Caenorhabditis elegans Ryanodine receptor (unc-68) [B7WN66]

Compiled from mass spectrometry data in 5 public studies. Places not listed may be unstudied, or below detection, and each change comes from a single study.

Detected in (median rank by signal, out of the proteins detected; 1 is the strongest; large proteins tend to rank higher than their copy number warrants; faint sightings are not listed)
young adult | no. 1000 of 5200 (2 studies, 730 to 1300)
dauer larva | no. 1800 of 3100 (1 study)

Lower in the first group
L3 larvae (exiting dauer) vs dauer larvae, in whole daf-2(e1370) mutant Caenorhabditis elegans larvae: 8.6x (n=3)

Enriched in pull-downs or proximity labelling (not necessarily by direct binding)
SUTU-7::TurboID pull-down vs rab-3 promoter TurboID control pull-down, in streptavidin pull-downs from whole-worm lysates of Caenorhabditis elegans: 430x (n=3)
ENDU-2::EGFP pull-down vs control pull-down, in anti-GFP immunoprecipitates from Caenorhabditis elegans animals: quantified only in ENDU-2 IP (n=2)